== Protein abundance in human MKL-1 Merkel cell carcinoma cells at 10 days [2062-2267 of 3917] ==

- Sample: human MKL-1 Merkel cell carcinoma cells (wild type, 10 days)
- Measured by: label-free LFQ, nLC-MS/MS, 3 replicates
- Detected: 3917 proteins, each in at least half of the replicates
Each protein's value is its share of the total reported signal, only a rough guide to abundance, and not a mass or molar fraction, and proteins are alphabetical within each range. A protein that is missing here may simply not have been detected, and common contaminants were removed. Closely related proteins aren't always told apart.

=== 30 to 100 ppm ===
- AAMP, Angio-associated migratory cell protein
- ACP2, Lysosomal acid phosphatase
- ACSF3, Malonate--CoA ligase ACSF3, mitochondrial
- ADD1, Alpha-adducin
- ADPRS, ADP-ribosylhydrolase ARH3
- ANKRD28, Serine/threonine-protein phosphatase 6 regulatory ankyrin repeat subunit A
- AP1S1, AP-1 complex subunit sigma-1A
- ARFIP1, Arfaptin-1
- ARHGAP35, Rho GTPase-activating protein 35
- ARHGEF1, Rho guanine nucleotide exchange factor 1
- ARHGEF7, Rho guanine nucleotide exchange factor 7
- ARL1, ADP-ribosylation factor-like protein 1
- ARMC6, Armadillo repeat-containing protein 6
- ASCC2, Activating signal cointegrator 1 complex subunit 2
- ATAD1, Outer mitochondrial transmembrane helix translocase
- ATG4B, Cysteine protease ATG4B
- BCL11B, B-cell lymphoma/leukemia 11B
- BMS1, Ribosome biogenesis protein BMS1 homolog
- BROX, BRO1 domain-containing protein BROX
- CACNA2D1, Voltage-dependent calcium channel subunit alpha-2/delta-1
- CBFB, Core-binding factor subunit beta
- CD2BP2, CD2 antigen cytoplasmic tail-binding protein 2
- CDIPT, CDP-diacylglycerol--inositol 3-phosphatidyltransferase
- CDK9, Cyclin-dependent kinase 9
- CDKN2AIP, CDKN2A-interacting protein
- CERS2, Ceramide synthase 2
- CHMP1B, Charged multivesicular body protein 1b
- CHMP3, Charged multivesicular body protein 3
- CHTOP, Chromatin target of PRMT1 protein
- CLNS1A, Methylosome subunit pICln
- CNOT3, CCR4-NOT transcription complex subunit 3
- CNOT9, CCR4-NOT transcription complex subunit 9
- CPSF4, Cleavage and polyadenylation specificity factor subunit 4
- CTSC, Dipeptidyl peptidase 1
- CXADR, Coxsackievirus and adenovirus receptor
- CYB5A, Cytochrome b5
- DBNL, Drebrin-like protein
- DHPS, Deoxyhypusine synthase
- DNAJC19, Mitochondrial import inner membrane translocase subunit TIM14
- DNASE2, Deoxyribonuclease-2-alpha
- DPM3, Dolichol-phosphate mannosyltransferase subunit 3
- DPP7, Dipeptidyl peptidase 2
- ECHDC1, Ethylmalonyl-CoA decarboxylase
- EFHD2, EF-hand domain-containing protein D2
- EHD1, EH domain-containing protein 1
- ELP3, Elongator complex protein 3
- EMD, Emerin
- ERLIN2, Erlin-2
- ETFDH, Electron transfer flavoprotein-ubiquinone oxidoreductase, mitochondrial
- EXD2, Exonuclease 3'-5' domain-containing protein 2
- EXOC2, Exocyst complex component 2
- EXOC4, Exocyst complex component 4
- EXOC5, Exocyst complex component 5
- EXOSC6, Exosome complex component MTR3
- EXOSC8, Exosome complex component RRP43
- FAM20B, Glycosaminoglycan xylosylkinase
- FAM91A1, Protein FAM91A1
- FIBP, Acidic fibroblast growth factor intracellular-binding protein
- FRG1, Protein FRG1
- FRYL, Protein furry homolog-like
- FYN, Tyrosine-protein kinase Fyn
- GCSH, Glycine cleavage system H protein, mitochondrial
- GFUS, GDP-L-fucose synthase
- GHITM, Growth hormone-inducible transmembrane protein
- GIGYF2, GRB10-interacting GYF protein 2
- GLRX5, Glutaredoxin-related protein 5, mitochondrial
- GNAQ, Guanine nucleotide-binding protein G(q) subunit alpha
- GOLPH3, Golgi phosphoprotein 3
- GPALPP1, GPALPP motifs-containing protein 1
- GSN, Gelsolin
- GTF2F2, General transcription factor IIF subunit 2
- HDDC2, 5'-deoxynucleotidase HDDC2
- HEBP1, Heme-binding protein 1
- HECTD4, Probable E3 ubiquitin-protein ligase HECTD4
- HEXIM1, Protein HEXIM1
- HIP1, Huntingtin-interacting protein 1
- HSPA13, Heat shock 70 kDa protein 13
- IGFBP2, Insulin-like growth factor-binding protein 2
- INTS1, Integrator complex subunit 1
- ITPR3, Inositol 1,4,5-trisphosphate-gated calcium channel ITPR3
- JMJD6, Bifunctional arginine demethylase and lysyl-hydroxylase JMJD6
- KCTD12, BTB/POZ domain-containing protein KCTD12
- KGD4, Alpha-ketoglutarate dehydrogenase component 4
- KIN, DNA/RNA-binding protein KIN17
- KLC4, Kinesin light chain 4
- KPNA4, Importin subunit alpha-3
- LARS2, Leucine--tRNA ligase, mitochondrial
- LCLAT1, Lysocardiolipin acyltransferase 1
- LCMT1, Leucine carboxyl methyltransferase 1
- LPCAT3, Lysophospholipid acyltransferase 5
- MACF1, Microtubule-actin cross-linking factor 1, isoforms 1/2/3/4/5
- MAP2, Microtubule-associated protein 2
- MARCHF5, E3 ubiquitin-protein ligase MARCHF5
- MBLAC2, Acyl-coenzyme A thioesterase MBLAC2
- MBNL1, Muscleblind-like protein 1
- MDC1, Mediator of DNA damage checkpoint protein 1
- MDK, Midkine
- METAP1, Methionine aminopeptidase 1
- MICAL1, [F-actin]-monooxygenase MICAL1
- MRPL47, Large ribosomal subunit protein uL29m
- MRPS22, Small ribosomal subunit protein mS22
- MRPS27, Small ribosomal subunit protein mS27
- MRPS34, Small ribosomal subunit protein mS34
- MRPS9, Small ribosomal subunit protein uS9m
- MYCBP2, E3 ubiquitin-protein ligase MYCBP2
- MYDGF, Myeloid-derived growth factor
- NBEA, Neurobeachin
- NDUFS5, NADH dehydrogenase [ubiquinone] iron-sulfur protein 5
- NDUFV2, NADH dehydrogenase [ubiquinone] flavoprotein 2, mitochondrial
- NOP9, Nucleolar protein 9
- NRIP2, Nuclear receptor-interacting protein 2
- NSA2, Ribosome biogenesis protein NSA2 homolog
- NT5C, 5'(3')-deoxyribonucleotidase, cytosolic type
- NUP54, Nucleoporin p54
- OAT, Ornithine aminotransferase, mitochondrial
- ORC3, Origin recognition complex subunit 3
- OTUD6B, Deubiquitinase OTUD6B
- P3H1, Prolyl 3-hydroxylase 1
- PALS2, Protein PALS2
- PCIF1, mRNA (2'-O-methyladenosine-N(6)-)-methyltransferase
- PCYOX1L, Prenylcysteine oxidase 1-like
- PDPR, Pyruvate dehydrogenase phosphatase regulatory subunit, mitochondrial
- PFDN1, Prefoldin subunit 1
- PGP, Glycerol-3-phosphate phosphatase
- PI4KA, Phosphatidylinositol 4-kinase alpha
- PIGU, GPI-anchor transamidase component PIGU
- PIR, Pirin
- PKP3, Plakophilin-3
- PLD3, 5'-3' exonuclease PLD3
- PLEKHA6, Pleckstrin homology domain-containing family A member 6
- PM20D2, Xaa-Arg dipeptidase
- PML, Protein PML
- POGLUT1, Protein O-glucosyltransferase 1
- POGZ, Pogo transposable element with ZNF domain
- POLR2G, DNA-directed RNA polymerase II subunit RPB7
- POP1, Ribonucleases P/MRP protein subunit POP1
- PPIE, Peptidyl-prolyl cis-trans isomerase E
- PPIG, Peptidyl-prolyl cis-trans isomerase G
- PPP4C, Serine/threonine-protein phosphatase 4 catalytic subunit
- PQBP1, Polyglutamine-binding protein 1
- PRPF38A, Pre-mRNA-splicing factor 38A
- PRRC1, Protein PRRC1
- PRTFDC1, Phosphoribosyltransferase domain-containing protein 1
- PTCD3, Small ribosomal subunit protein mS39
- PTGES2, Prostaglandin E synthase 2
- PTK2, Focal adhesion kinase 1
- PTP4A1, Protein tyrosine phosphatase type IVA 1
- PTPRG, Receptor-type tyrosine-protein phosphatase gamma
- PTRHD1, Putative peptidyl-tRNA hydrolase PTRHD1
- RBM15, RNA-binding protein 15
- RBM24/RBM38, RNA-binding protein 24
- RBM28, RNA-binding protein 28
- RETREG3, Reticulophagy regulator 3
- RHEB, GTP-binding protein Rheb
- RIC8A, Chaperone Ric-8A
- RNF40, E3 ubiquitin-protein ligase BRE1B
- RPF2, Ribosome production factor 2 homolog
- RPTOR, Regulatory-associated protein of mTOR
- RRAGC/RRAGD, Ras-related GTP-binding protein C
- RRP9, U3 small nucleolar RNA-interacting protein 2
- RTF1, RNA polymerase-associated protein RTF1 homolog
- RUFY1, RUN and FYVE domain-containing protein 1
- SCAMP3, Secretory carrier-associated membrane protein 3
- SEC24A, Protein transport protein Sec24A
- SEL1L, Protein sel-1 homolog 1
- SEPTIN8, Septin-8
- SH3GL1, Endophilin-A2
- SMG1, Serine/threonine-protein kinase SMG1
- SMN1, Survival motor neuron protein
- SNRPB2, U2 small nuclear ribonucleoprotein B''
- SPTLC1, Serine palmitoyltransferase 1
- STARD10, START domain-containing protein 10
- STRN3, Striatin-3
- SYN2, Synapsin-2
- SYNGR2, Synaptogyrin-2
- TBC1D5, TBC1 domain family member 5
- TBL2, Transducin beta-like protein 2
- TENM3, Teneurin-3
- TIAL1, Nucleolysin TIAR
- TMOD3, Tropomodulin-3
- TMTC3, Protein O-mannosyl-transferase TMTC3
- TPPP3, Tubulin polymerization-promoting protein family member 3
- TRA2A, Transformer-2 protein homolog alpha
- TUBGCP3, Gamma-tubulin complex component 3
- UBA5, Ubiquitin-like modifier-activating enzyme 5
- UBQLN4, Ubiquilin-4
- UBR5, E3 ubiquitin-protein ligase UBR5
- UBXN4, UBX domain-containing protein 4
- UFM1, Ubiquitin-fold modifier 1
- UNG, Uracil-DNA glycosylase
- UQCR10, Cytochrome b-c1 complex subunit 9
- USP47, Ubiquitin carboxyl-terminal hydrolase 47
- USP48, Ubiquitin carboxyl-terminal hydrolase 48
- UTP20, Small subunit processome component 20 homolog
- VPS26B, Vacuolar protein sorting-associated protein 26B
- VPS51, Vacuolar protein sorting-associated protein 51 homolog
- VPS53, Vacuolar protein sorting-associated protein 53 homolog
- WAPL, Wings apart-like protein homolog
- WDR5, WD repeat-containing protein 5
- WDR77, Methylosome protein WDR77
- YLPM1, YLP motif-containing protein 1
- YTHDF3, YTH domain-containing family protein 3
- ZC3H14, Zinc finger CCCH domain-containing protein 14
- ZC3HAV1, Zinc finger CCCH-type antiviral protein 1
- ZNF598, E3 ubiquitin-protein ligase ZNF598
- ZRANB2, Zinc finger Ran-binding domain-containing protein 2